Zymomonas mobilis Peptidase U32 (ZMO1925)

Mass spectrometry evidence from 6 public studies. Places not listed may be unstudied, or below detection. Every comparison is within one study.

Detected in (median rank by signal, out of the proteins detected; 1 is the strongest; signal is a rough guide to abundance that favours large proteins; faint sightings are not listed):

* cultured cells	no. 330 of 1500 (6 studies, 260 to 450)

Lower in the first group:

* Zymomonas mobilis ZM4 cultures in minimal glucose medium | oxygen exposure for 60 min vs anaerobic time zero | 1.9x (n=3)
* Zymomonas mobilis ZM4 cultures in minimal glucose medium | oxygen exposure for 120 min vs anaerobic time zero | 2.6x (n=3)
* cell pellets of Zymomonas mobilis ZM4 expressing Caulobacter crescentus glycosyl hydrolase GH3 | cellobiose-adapted growth vs glucose growth | 3.2x (n=3)
* Zymomonas mobilis ZM4 cells grown in rich medium with glucose | aerobic vs anaerobic growth, rich medium, growth phase | 6.4x (n=3)
* Zymomonas mobilis ZM4 cells grown in rich medium with glucose | aerobic vs anaerobic growth, rich medium, stationary phase | 38x (n=3)
* Zymomonas mobilis ZM4 cultures grown anaerobically | 100% hydrolysate vs minimal medium | 1.6x (n=3)
* Zymomonas mobilis ZM4 cultures grown anaerobically | 0.15 M isobutanol vs untreated minimal medium | 1.6x (n=4)